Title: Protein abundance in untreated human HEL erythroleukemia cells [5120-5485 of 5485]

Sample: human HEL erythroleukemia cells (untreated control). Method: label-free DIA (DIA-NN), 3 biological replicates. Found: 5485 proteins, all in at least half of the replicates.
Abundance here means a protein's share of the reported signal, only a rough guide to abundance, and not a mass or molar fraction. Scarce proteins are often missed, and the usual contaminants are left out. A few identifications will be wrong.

5120. MRPL42, Large ribosomal subunit protein mL42: 9.6 ppm
5121. LPCAT4, Lysophospholipid acyltransferase LPCAT4: 9.6 ppm
5122. DAPP1, Dual adapter for phosphotyrosine and 3-phosphotyrosine and 3-phosphoinositide: 9.6 ppm
5123. MICALL1, MICAL-like protein 1: 9.6 ppm
5124. PRCP, Lysosomal Pro-X carboxypeptidase: 9.5 ppm
5125. PEX1, Peroxisomal ATPase PEX1: 9.5 ppm
5126. TRMT61B, tRNA (adenine(58)-N(1))-methyltransferase, mitochondrial: 9.5 ppm
5127. PPP1R12C, Protein phosphatase 1 regulatory subunit 12C: 9.5 ppm
5128. NSMAF, Protein FAN: 9.5 ppm
5129. MEX3B, RNA-binding protein MEX3B: 9.5 ppm
5130. TP73, Tumor protein p73: 9.5 ppm
5131. ATE1, Arginyl-tRNA--protein transferase 1: 9.5 ppm
5132. SETDB1, Histone-lysine N-methyltransferase SETDB1: 9.5 ppm
5133. OGFOD3, 2-oxoglutarate and iron-dependent oxygenase domain-containing protein 3: 9.4 ppm
5134. MAT1A, S-adenosylmethionine synthase isoform type-1: 9.4 ppm, seen in 2 of 3
5135. FCHO1, F-BAR domain only protein 1: 9.4 ppm
5136. SLC40A1, Ferroportin: 9.4 ppm
5137. MTRR, Methionine synthase reductase: 9.4 ppm
5138. ACD, Adrenocortical dysplasia protein homolog: 9.4 ppm
5139. NOL4L, Nucleolar protein 4-like: 9.3 ppm
5140. IFI44, Interferon-induced protein 44: 9.3 ppm
5141. GP6, Platelet glycoprotein VI: 9.3 ppm
5142. AFF1, AF4/FMR2 family member 1: 9.3 ppm
5143. BECN1, Beclin-1: 9.3 ppm
5144. RNF14, E3 ubiquitin-protein ligase RNF14: 9.3 ppm
5145. TCF20, Transcription factor 20: 9.3 ppm
5146. PRDM15, PR domain zinc finger protein 15: 9.3 ppm
5147. LLGL1, Lethal(2) giant larvae protein homolog 1: 9.3 ppm
5148. SH3KBP1, SH3 domain-containing kinase-binding protein 1: 9.2 ppm
5149. PAXIP1, PAX-interacting protein 1: 9.1 ppm
5150. HAUS3, HAUS augmin-like complex subunit 3: 9.1 ppm
5151. CDAN1, Codanin-1: 9.1 ppm
5152. MFN1, Mitofusin-1: 9.1 ppm
5153. SP110, Sp110 nuclear body protein: 9.1 ppm
5154. ICAM1, Intercellular adhesion molecule 1: 9.1 ppm
5155. MICAL3, [F-actin]-monooxygenase MICAL3: 9.1 ppm
5156. HCFC2, Host cell factor 2: 9 ppm
5157. KDM6A, Lysine-specific demethylase 6A: 9 ppm
5158. FIZ1, Flt3-interacting zinc finger protein 1: 9 ppm
5159. MLXIP, MLX-interacting protein: 9 ppm
5160. MGAT5, Alpha-1,6-mannosylglycoprotein 6-beta-N-acetylglucosaminyltransferase A: 8.9 ppm
5161. ERCC4, DNA repair endonuclease XPF: 8.9 ppm
5162. USP34, Ubiquitin carboxyl-terminal hydrolase 34: 8.9 ppm
5163. NAA30, N-alpha-acetyltransferase 30: 8.9 ppm
5164. PRDM2, PR domain zinc finger protein 2: 8.9 ppm
5165. PLA2G15, Lysosomal phospholipase A and acyltransferase: 8.9 ppm
5166. RBFOX2, RNA binding protein fox-1 homolog 2: 8.8 ppm
5167. ATAD5, ATPase family AAA domain-containing protein 5: 8.8 ppm
5168. IFIT5, Interferon-induced protein with tetratricopeptide repeats 5: 8.8 ppm
5169. KIF18B, Kinesin-like protein KIF18B: 8.8 ppm
5170. EPS8, Epidermal growth factor receptor kinase substrate 8: 8.8 ppm
5171. ELF2, ETS-related transcription factor Elf-2: 8.7 ppm
5172. GPR180, Integral membrane protein GPR180: 8.7 ppm
5173. ADAM15, Disintegrin and metalloproteinase domain-containing protein 15: 8.7 ppm
5174. TASOR, Protein TASOR: 8.7 ppm
5175. PEX13, Peroxisomal membrane protein PEX13: 8.7 ppm, seen in 2 of 3
5176. ZNF318, Zinc finger protein 318: 8.6 ppm
5177. MLLT10, Protein AF-10: 8.6 ppm
5178. ATF7, Cyclic AMP-dependent transcription factor ATF-7: 8.6 ppm
5179. CCM2, Cerebral cavernous malformations 2 protein: 8.6 ppm
5180. BRMS1, Breast cancer metastasis-suppressor 1: 8.6 ppm
5181. KIF3B, Kinesin-like protein KIF3B: 8.6 ppm
5182. USP28, Ubiquitin carboxyl-terminal hydrolase 28: 8.5 ppm
5183. KAT6A, Histone acetyltransferase KAT6A: 8.5 ppm
5184. WIPF2, WAS/WASL-interacting protein family member 2: 8.5 ppm
5185. C1orf50, Uncharacterized protein C1orf50: 8.5 ppm
5186. R3HDM2, R3H domain-containing protein 2: 8.5 ppm, seen in 2 of 3
5187. BCL2L11, Bcl-2-like protein 11: 8.5 ppm
5188. OIP5, Protein Mis18-beta: 8.4 ppm
5189. AGAP3, Arf-GAP with GTPase, ANK repeat and PH domain-containing protein 3: 8.4 ppm
5190. OBI1, ORC ubiquitin ligase 1: 8.4 ppm
5191. ANO6, Anoctamin-6: 8.4 ppm
5192. TRIM27, Zinc finger protein RFP: 8.4 ppm
5193. PLXDC2, Plexin domain-containing protein 2: 8.4 ppm
5194. PWWP2A, PWWP domain-containing protein 2A: 8.3 ppm
5195. WASF3, Actin-binding protein WASF3: 8.3 ppm
5196. ERF, ETS domain-containing transcription factor ERF: 8.3 ppm
5197. RCSD1, CapZ-interacting protein: 8.3 ppm
5198. PAPOLG, Poly(A) polymerase gamma: 8.3 ppm
5199. EPC1, Enhancer of polycomb homolog 1: 8.3 ppm
5200. NME4, Nucleoside diphosphate kinase, mitochondrial: 8.3 ppm, seen in 2 of 3
5201. UBXN8, UBX domain-containing protein 8: 8.3 ppm
5202. LYL1, Protein lyl-1: 8.3 ppm
5203. CPNE8, Copine-8: 8.3 ppm
5204. MTHFR, Methylenetetrahydrofolate reductase (NADPH): 8.3 ppm
5205. POLE, DNA polymerase epsilon catalytic subunit A: 8.3 ppm
5206. PLOD2, Procollagen-lysine,2-oxoglutarate 5-dioxygenase 2: 8.3 ppm
5207. ASMTL, Probable bifunctional dTTP/UTP pyrophosphatase/methyltransferase protein: 8.3 ppm
5208. IRAG2, Inositol 1,4,5-triphosphate receptor associated 2: 8.3 ppm
5209. CENPE, Centromere-associated protein E: 8.3 ppm, seen in 2 of 3
5210. WARS2, Tryptophan--tRNA ligase, mitochondrial: 8.2 ppm
5211. RBM4B, RNA-binding protein 4B: 8.2 ppm
5212. SZT2, KICSTOR complex protein SZT2: 8.2 ppm
5213. VPS50, Syndetin: 8.2 ppm
5214. KANSL3, KAT8 regulatory NSL complex subunit 3: 8.2 ppm
5215. PPP1R3D, Protein phosphatase 1 regulatory subunit 3D: 8.2 ppm
5216. RRAS2, Ras-related protein R-Ras2: 8.2 ppm
5217. XPO6, Exportin-6: 8.1 ppm
5218. DNMBP, Dynamin-binding protein: 8.1 ppm
5219. TAOK1, Serine/threonine-protein kinase TAO1: 8.1 ppm
5220. MALT1, Mucosa-associated lymphoid tissue lymphoma translocation protein 1: 8.1 ppm
5221. GPT2, Alanine aminotransferase 2: 8.1 ppm
5222. ZNF292, Zinc finger protein 292: 8.1 ppm
5223. ZFC3H1, Zinc finger C3H1 domain-containing protein: 8.1 ppm
5224. PCSK6, Proprotein convertase subtilisin/kexin type 6: 8 ppm
5225. ITPKA, Inositol-trisphosphate 3-kinase A: 8 ppm
5226. MED13, Mediator of RNA polymerase II transcription subunit 13: 8 ppm
5227. ST3GAL4, CMP-N-acetylneuraminate-beta-galactosamide-alpha-2,3-sialyltransferase 4: 8 ppm
5228. NEIL2, Endonuclease 8-like 2: 8 ppm
5229. SCARB2, Lysosome membrane protein 2: 7.9 ppm, seen in 2 of 3
5230. RNF34, E3 ubiquitin-protein ligase RNF34: 7.9 ppm
5231. MTMR3, Phosphatidylinositol-3,5-bisphosphate 3-phosphatase MTMR3: 7.9 ppm
5232. VAMP4, Vesicle-associated membrane protein 4: 7.9 ppm
5233. EFEMP1, EGF-containing fibulin-like extracellular matrix protein 1: 7.9 ppm
5234. CAAP1, Caspase activity and apoptosis inhibitor 1: 7.9 ppm
5235. SP2, Transcription factor Sp2: 7.9 ppm
5236. EXD2, Exonuclease 3'-5' domain-containing protein 2: 7.9 ppm
5237. SLC12A6, Solute carrier family 12 member 6: 7.9 ppm
5238. NUB1, NEDD8 ultimate buster 1: 7.8 ppm
5239. SDHAF4, Succinate dehydrogenase assembly factor 4, mitochondrial: 7.8 ppm
5240. NEPRO, Nucleolus and neural progenitor protein: 7.8 ppm
5241. HAUS1, HAUS augmin-like complex subunit 1: 7.8 ppm
5242. ANGPT1, Angiopoietin-1: 7.8 ppm
5243. RNF213, E3 ubiquitin-protein ligase RNF213: 7.8 ppm
5244. SH3BP2, SH3 domain-binding protein 2: 7.8 ppm
5245. TDRD3, Tudor domain-containing protein 3: 7.8 ppm
5246. TMC6, Transmembrane channel-like protein 6: 7.7 ppm
5247. SLC38A10, Solute carrier family 38 member 10: 7.7 ppm
5248. CRBN, Protein cereblon: 7.7 ppm
5249. NXN, Nucleoredoxin: 7.7 ppm
5250. ZFTRAF1, Zinc finger TRAF-type-containing protein 1: 7.7 ppm
5251. GFER, FAD-linked sulfhydryl oxidase ALR: 7.7 ppm, seen in 2 of 3
5252. ECI2, Enoyl-CoA delta isomerase 2: 7.7 ppm
5253. ADGRE5, Adhesion G protein-coupled receptor E5: 7.7 ppm
5254. RMI1, RecQ-mediated genome instability protein 1: 7.7 ppm
5255. TAOK2, Serine/threonine-protein kinase TAO2: 7.6 ppm, seen in 2 of 3
5256. WDR81, WD repeat-containing protein 81: 7.6 ppm
5257. ZNF787, Zinc finger protein 787: 7.6 ppm
5258. ALX4, Homeobox protein aristaless-like 4: 7.6 ppm
5259. MICU2, Calcium uptake protein 2, mitochondrial: 7.6 ppm
5260. PALM2AKAP2, PALM2-AKAP2 fusion protein: 7.5 ppm
5261. DHX34, Probable ATP-dependent RNA helicase DHX34: 7.5 ppm
5262. TRMT10A, tRNA methyltransferase 10 homolog A: 7.5 ppm
5263. INTS6, Integrator complex subunit 6: 7.5 ppm
5264. MYD88, Myeloid differentiation primary response protein MyD88: 7.5 ppm
5265. PI4KA, Phosphatidylinositol 4-kinase alpha: 7.5 ppm
5266. LYZ, Lysozyme C: 7.4 ppm, seen in 2 of 3
5267. SORT1, Sortilin: 7.4 ppm
5268. CRELD1, Protein disulfide isomerase CRELD1: 7.4 ppm
5269. COL1A2, Collagen alpha-2(I) chain: 7.4 ppm
5270. PARS2, Probable proline--tRNA ligase, mitochondrial: 7.4 ppm
5271. MAN1A2, Mannosyl-oligosaccharide 1,2-alpha-mannosidase IB: 7.4 ppm
5272. TAF5L, TAF5-like RNA polymerase II p300/CBP-associated factor-associated factor 65 kDa subunit 5L: 7.4 ppm
5273. KCTD9, BTB/POZ domain-containing protein KCTD9: 7.4 ppm
5274. NGRN, Neugrin: 7.4 ppm
5275. ANKZF1, tRNA endonuclease ANKZF1: 7.3 ppm
5276. TFDP1, Transcription factor Dp-1: 7.3 ppm
5277. MAP4K1, Mitogen-activated protein kinase kinase kinase kinase 1: 7.3 ppm
5278. VANGL1, Vang-like protein 1: 7.3 ppm
5279. ERCC6L, DNA excision repair protein ERCC-6-like: 7.3 ppm
5280. MCRIP2, MAPK regulated corepressor interacting protein 2: 7.3 ppm
5281. ARAP3, Arf-GAP with Rho-GAP domain, ANK repeat and PH domain-containing protein 3: 7.2 ppm
5282. KDM1B, Lysine-specific histone demethylase 2: 7.2 ppm
5283. ASXL2, Putative Polycomb group protein ASXL2: 7.2 ppm
5284. CPAP, Centrosomal P4.1-associated protein: 7.2 ppm
5285. LRRC41, Leucine-rich repeat-containing protein 41: 7.2 ppm
5286. GNG12, Guanine nucleotide-binding protein G(I)/G(S)/G(O) subunit gamma-12: 7.1 ppm
5287. HECTD4, Probable E3 ubiquitin-protein ligase HECTD4: 7.1 ppm
5288. PKLR, Pyruvate kinase PKLR: 7.1 ppm
5289. SCML2, Sex comb on midleg-like protein 2: 7.1 ppm
5290. A0A5C2GRS8, IG c204_light_IGKV1D-33_IGKJ5: 7.1 ppm, seen in 2 of 3
5291. MND1, Meiotic nuclear division protein 1 homolog: 7.1 ppm
5292. THBS4, Thrombospondin-4: 7.1 ppm
5293. SIRT2, NAD-dependent protein deacetylase sirtuin-2: 7.1 ppm
5294. PPP1R9A, Neurabin-1: 7.1 ppm
5295. STARD10, START domain-containing protein 10: 7 ppm
5296. SUPT7L, STAGA complex 65 subunit gamma: 7 ppm
5297. NFATC2IP, NFATC2-interacting protein: 7 ppm
5298. EHHADH, Peroxisomal bifunctional enzyme: 7 ppm
5299. FNIP1, Folliculin-interacting protein 1: 7 ppm
5300. SUFU, Suppressor of fused homolog: 6.9 ppm
5301. ITFG2, KICSTOR complex protein ITFG2: 6.9 ppm
5302. MTFR1L, Mitochondrial fission regulator 1-like: 6.9 ppm
5303. HMGCR, 3-hydroxy-3-methylglutaryl-coenzyme A reductase: 6.9 ppm
5304. VRK2, Serine/threonine-protein kinase VRK2: 6.9 ppm
5305. POLR1F, DNA-directed RNA polymerase I subunit RPA43: 6.9 ppm
5306. IRF2BPL, Probable E3 ubiquitin-protein ligase IRF2BPL: 6.9 ppm
5307. MED14, Mediator of RNA polymerase II transcription subunit 14: 6.9 ppm
5308. CREBBP, CREB-binding protein: 6.9 ppm
5309. LMO2, Rhombotin-2: 6.8 ppm
5310. GALM, Galactose mutarotase: 6.8 ppm, seen in 2 of 3
5311. TMEM237, Transmembrane protein 237: 6.8 ppm
5312. RLF, Zinc finger protein Rlf: 6.7 ppm
5313. DLGAP4, Disks large-associated protein 4: 6.7 ppm
5314. ATF2, Cyclic AMP-dependent transcription factor ATF-2: 6.7 ppm
5315. NID1, Nidogen-1: 6.7 ppm
5316. TRIM15, E3 ubiquitin-protein ligase TRIM15: 6.6 ppm
5317. TAX1BP1, Tax1-binding protein 1: 6.6 ppm
5318. OSBPL5, Oxysterol-binding protein-related protein 5: 6.5 ppm
5319. MYO19, Unconventional myosin-XIX: 6.5 ppm
5320. PSRC1, Proline/serine-rich coiled-coil protein 1: 6.5 ppm
5321. SLC29A2, Equilibrative nucleoside transporter 2: 6.5 ppm
5322. MKLN1, Muskelin: 6.4 ppm
5323. CPEB4, Cytoplasmic polyadenylation element-binding protein 4: 6.4 ppm
5324. RPUSD3, Mitochondrial mRNA pseudouridine synthase RPUSD3: 6.4 ppm
5325. VPS53, Vacuolar protein sorting-associated protein 53 homolog: 6.4 ppm
5326. LIN54, Protein lin-54 homolog: 6.4 ppm
5327. TRPM7, Transient receptor potential cation channel subfamily M member 7: 6.3 ppm
5328. ATRX, Transcriptional regulator ATRX: 6.3 ppm
5329. BACH1, Transcription regulator protein BACH1: 6.3 ppm
5330. HDAC7, Histone deacetylase 7: 6.3 ppm, seen in 2 of 3
5331. RIPOR1, Rho family-interacting cell polarization regulator 1: 6.3 ppm
5332. DDX60L, Probable ATP-dependent RNA helicase DDX60-like: 6.2 ppm, seen in 2 of 3
5333. FBRS, Probable fibrosin-1: 6.2 ppm, seen in 2 of 3
5334. KIF14, Kinesin-like protein KIF14: 6.2 ppm
5335. POLG, DNA polymerase subunit gamma-1: 6.2 ppm
5336. CRACR2A, EF-hand calcium-binding domain-containing protein 4B: 6.2 ppm
5337. ARHGAP26, Rho GTPase-activating protein 26: 6.2 ppm, seen in 2 of 3
5338. PHLDB1, Pleckstrin homology-like domain family B member 1: 6.2 ppm
5339. TTN, Titin: 6.2 ppm, seen in 2 of 3
5340. CAMTA1, Calmodulin-binding transcription activator 1: 6.1 ppm, seen in 2 of 3
5341. DHRS7B, Dehydrogenase/reductase SDR family member 7B: 6.1 ppm
5342. OSBPL2, Oxysterol-binding protein-related protein 2: 6.1 ppm
5343. SPECC1L, Cytospin-A: 6 ppm
5344. SAMD14, Sterile alpha motif domain-containing protein 14: 6 ppm
5345. YEATS2, YEATS domain-containing protein 2: 6 ppm
5346. ZHX3, Zinc fingers and homeoboxes protein 3: 6 ppm
5347. ATAD2B, ATPase family AAA domain-containing protein 2B: 6 ppm
5348. ATPAF2, ATP synthase mitochondrial F1 complex assembly factor 2: 6 ppm
5349. MTMR12, Myotubularin-related protein 12: 6 ppm
5350. V-kappa-3, Rheumatoid factor D5 light chain: 5.9 ppm
5351. MCRS1, Microspherule protein 1: 5.9 ppm
5352. NAGPA, N-acetylglucosamine-1-phosphodiester alpha-N-acetylglucosaminidase: 5.9 ppm
5353. HIRA, Protein HIRA: 5.9 ppm
5354. MARF1, Meiosis regulator and mRNA stability factor 1: 5.9 ppm, seen in 2 of 3
5355. KLC2, Kinesin light chain 2: 5.9 ppm
5356. NFATC3, Nuclear factor of activated T-cells, cytoplasmic 3: 5.9 ppm
5357. ARR3, Arrestin-C: 5.8 ppm, seen in 2 of 3
5358. PANK2, Pantothenate kinase 2, mitochondrial: 5.8 ppm
5359. MB21D2, Nucleotidyltransferase MB21D2: 5.8 ppm
5360. TRMT13, tRNA:m(4)X modification enzyme TRM13 homolog: 5.8 ppm
5361. ARFRP1, ADP-ribosylation factor-related protein 1: 5.8 ppm
5362. PYHIN1, Pyrin and HIN domain-containing protein 1: 5.8 ppm
5363. TTC17, Tetratricopeptide repeat protein 17: 5.8 ppm
5364. IFIH1, Interferon-induced helicase C domain-containing protein 1: 5.7 ppm
5365. DROSHA, Ribonuclease 3: 5.6 ppm
5366. SLC35F2, Solute carrier family 35 member F2: 5.6 ppm, seen in 2 of 3
5367. RAD54L2, Helicase ARIP4: 5.6 ppm
5368. C10orf12, C10orf12 protein: 5.5 ppm
5369. ADRA2A, Alpha-2A adrenergic receptor: 5.5 ppm, seen in 2 of 3
5370. TOPBP1, DNA topoisomerase 2-binding protein 1: 5.5 ppm
5371. BTBD2, BTB/POZ domain-containing protein 2: 5.5 ppm
5372. CD109, CD109 antigen: 5.5 ppm, seen in 2 of 3
5373. NHSL2, NHS-like protein 2: 5.5 ppm
5374. PIKFYVE, 1-phosphatidylinositol 3-phosphate 5-kinase: 5.4 ppm
5375. CBFA2T2, Protein CBFA2T2: 5.4 ppm, seen in 2 of 3
5376. CDC7, Cell division cycle 7-related protein kinase: 5.4 ppm
5377. IP6K1, Inositol hexakisphosphate kinase 1: 5.4 ppm
5378. CHPF2, Chondroitin sulfate glucuronyltransferase: 5.3 ppm
5379. CGN, Cingulin: 5.3 ppm
5380. STBD1, Starch-binding domain-containing protein 1: 5.3 ppm
5381. RAB44, Ras-related protein Rab-44: 5.3 ppm
5382. PDCL, Phosducin-like protein: 5.2 ppm
5383. DCAF11, DDB1- and CUL4-associated factor 11: 5.2 ppm
5384. MLYCD, Malonyl-CoA decarboxylase, mitochondrial: 5.2 ppm
5385. DPYS, Dihydropyrimidinase: 5.2 ppm
5386. NFXL1, NF-X1-type zinc finger protein NFXL1: 5.2 ppm
5387. GMIP, GEM-interacting protein: 5.1 ppm
5388. EXO1, Exonuclease 1: 5 ppm
5389. CCDC141, Coiled-coil domain-containing protein 141: 5 ppm, seen in 2 of 3
5390. KIF15, Kinesin-like protein KIF15: 5 ppm
5391. AMPD3, AMP deaminase 3: 5 ppm, seen in 2 of 3
5392. ZMYND11, Zinc finger MYND domain-containing protein 11: 5 ppm
5393. ADAM9, Disintegrin and metalloproteinase domain-containing protein 9: 5 ppm
5394. SH3PXD2A, SH3 and PX domain-containing protein 2A: 4.9 ppm
5395. ZNF131, Zinc finger protein 131: 4.9 ppm
5396. DNMT3A, DNA (cytosine-5)-methyltransferase 3A: 4.9 ppm
5397. RNF138, E3 ubiquitin-protein ligase RNF138: 4.9 ppm
5398. IFNGR1, Interferon gamma receptor 1: 4.9 ppm, seen in 2 of 3
5399. ZKSCAN1, Zinc finger protein with KRAB and SCAN domains 1: 4.9 ppm
5400. SDR39U1, Epimerase family protein SDR39U1: 4.9 ppm
5401. ICE2, Little elongation complex subunit 2: 4.8 ppm
5402. SLC1A3, Excitatory amino acid transporter 1: 4.8 ppm
5403. UXS1, UDP-glucuronic acid decarboxylase 1: 4.8 ppm
5404. TRPV2, Transient receptor potential cation channel subfamily V member 2: 4.7 ppm
5405. TAB2, TGF-beta-activated kinase 1 and MAP3K7-binding protein 2: 4.7 ppm
5406. TBCEL, Tubulin-specific chaperone cofactor E-like protein: 4.7 ppm, seen in 2 of 3
5407. NPAT, Protein NPAT: 4.7 ppm
5408. SETD1B, Histone-lysine N-methyltransferase SETD1B: 4.6 ppm
5409. ATP11C, Phospholipid-transporting ATPase IG: 4.6 ppm, seen in 2 of 3
5410. ARRDC1, Arrestin domain-containing protein 1: 4.6 ppm
5411. ATRIP, ATR-interacting protein: 4.6 ppm
5412. NAA16, N-alpha-acetyltransferase 16, NatA auxiliary subunit: 4.5 ppm
5413. GYS1, Glycogen [starch] synthase, muscle: 4.5 ppm
5414. ARHGAP21, Rho GTPase-activating protein 21: 4.5 ppm
5415. ZNF800, Zinc finger protein 800: 4.5 ppm
5416. ZNFX1, NFX1-type zinc finger-containing protein 1: 4.5 ppm
5417. STK11IP, Serine/threonine-protein kinase 11-interacting protein: 4.5 ppm
5418. SELENON, Selenoprotein N: 4.5 ppm
5419. CDC6, Cell division control protein 6 homolog: 4.5 ppm
5420. TSR3, 18S rRNA aminocarboxypropyltransferase: 4.5 ppm
5421. OTUD7B, OTU domain-containing protein 7B: 4.5 ppm
5422. PDSS2, All trans-polyprenyl-diphosphate synthase PDSS2: 4.4 ppm, seen in 2 of 3
5423. RBM15B, Putative RNA-binding protein 15B: 4.4 ppm
5424. RNF146, E3 ubiquitin-protein ligase RNF146: 4.4 ppm
5425. TRAPPC6B, Trafficking protein particle complex subunit 6B: 4.3 ppm
5426. WDR41, WD repeat-containing protein 41: 4.3 ppm
5427. AKAP9, A-kinase anchor protein 9: 4.3 ppm
5428. LRP12, Low-density lipoprotein receptor-related protein 12: 4.2 ppm, seen in 2 of 3
5429. NR3C1, Glucocorticoid receptor: 4.2 ppm
5430. VPS26C, Vacuolar protein sorting-associated protein 26C: 4.2 ppm
5431. PEAR1, Platelet endothelial aggregation receptor 1: 4.1 ppm
5432. MAP7D3, MAP7 domain-containing protein 3: 4 ppm
5433. ITSN1, Intersectin-1: 4 ppm, seen in 2 of 3
5434. PEX16, Peroxisomal membrane protein PEX16: 4 ppm
5435. DNAAF2, Protein kintoun: 3.9 ppm
5436. NRBF2, Nuclear receptor-binding factor 2: 3.8 ppm, seen in 2 of 3
5437. SYNE1, Nesprin-1: 3.8 ppm
5438. NEXN, Nexilin: 3.8 ppm
5439. VDR, Vitamin D3 receptor: 3.8 ppm, seen in 2 of 3
5440. WDR62, WD repeat-containing protein 62: 3.8 ppm
5441. KIAA0513, Uncharacterized protein KIAA0513: 3.8 ppm
5442. PHF12, PHD finger protein 12: 3.8 ppm
5443. SSNA1, Microtubule nucleation factor SSNA1: 3.7 ppm
5444. RIN3, Ras and Rab interactor 3: 3.7 ppm
5445. HSPG2, Basement membrane-specific heparan sulfate proteoglycan core protein: 3.7 ppm
5446. PITPNM2, Membrane-associated phosphatidylinositol transfer protein 2: 3.7 ppm
5447. ZNF185, Zinc finger protein 185: 3.7 ppm
5448. INSR, Insulin receptor: 3.6 ppm
5449. ZNF511, Zinc finger protein 511: 3.6 ppm
5450. RPP30, Ribonuclease P protein subunit p30: 3.6 ppm, seen in 2 of 3
5451. EPC2, Enhancer of polycomb homolog 2: 3.5 ppm
5452. MINDY2, Ubiquitin carboxyl-terminal hydrolase MINDY-2: 3.5 ppm, seen in 2 of 3
5453. NRDE2, Nuclear exosome regulator NRDE2: 3.4 ppm
5454. ARHGEF40, Rho guanine nucleotide exchange factor 40: 3.4 ppm
5455. PWWP3A, PWWP domain-containing DNA repair factor 3A: 3.4 ppm
5456. GFM2, Ribosome-releasing factor 2, mitochondrial: 3.3 ppm
5457. CBR4, 3-oxoacyl-[acyl-carrier-protein] reductase: 3.3 ppm
5458. RHOXF1P3, Rhox homeobox family member 1 pseudogene 3: 3.3 ppm, seen in 2 of 3
5459. AP4E1, AP-4 complex subunit epsilon-1: 3.3 ppm, seen in 2 of 3
5460. ARNT, Aryl hydrocarbon receptor nuclear translocator: 3.1 ppm
5461. CLEC16A, Protein CLEC16A: 3 ppm, seen in 2 of 3
5462. ACAD10, Acyl-CoA dehydrogenase family member 10: 2.9 ppm, seen in 2 of 3
5463. ITGA2, Integrin alpha-2: 2.9 ppm, seen in 2 of 3
5464. AFTPH, Aftiphilin: 2.9 ppm, seen in 2 of 3
5465. ZNF496, Zinc finger protein 496: 2.8 ppm
5466. UMAD1, UBAP1-MVB12-associated (UMA)-domain containing protein 1: 2.7 ppm
5467. MLC1, Membrane protein MLC1: 2.7 ppm, seen in 2 of 3
5468. SS18L1, Calcium-responsive transactivator: 2.7 ppm
5469. MANBA, Beta-mannosidase: 2.7 ppm
5470. SPAG1, Sperm-associated antigen 1: 2.6 ppm
5471. SKI, Ski oncogene: 2.6 ppm
5472. ECM1, Extracellular matrix protein 1: 2.5 ppm, seen in 2 of 3
5473. ALAS1, 5-aminolevulinate synthase, non-specific, mitochondrial: 2.5 ppm
5474. GALNT6, Polypeptide N-acetylgalactosaminyltransferase 6: 2.4 ppm
5475. IFRD1, Interferon-related developmental regulator 1: 2.2 ppm
5476. KAT8, Histone acetyltransferase KAT8: 2.1 ppm, seen in 2 of 3
5477. BICRA, BRD4-interacting chromatin-remodeling complex-associated protein: 2.1 ppm, seen in 2 of 3
5478. TUBGCP5, Gamma-tubulin complex component 5: 2 ppm
5479. MBP, Myelin basic protein: 2 ppm, seen in 2 of 3
5480. BBC3, Bcl-2-binding component 3, isoforms 1/2: 2 ppm
5481. NCOA3, Nuclear receptor coactivator 3: 1.8 ppm, seen in 2 of 3
5482. SBF1, Myotubularin-related protein 5: 1.8 ppm
5483. JUP, Junction plakoglobin: 1.5 ppm, seen in 2 of 3
5484. RFXAP, Regulatory factor X-associated protein: 1.4 ppm
5485. ZBTB40, Zinc finger and BTB domain-containing protein 40: 1.4 ppm, seen in 2 of 3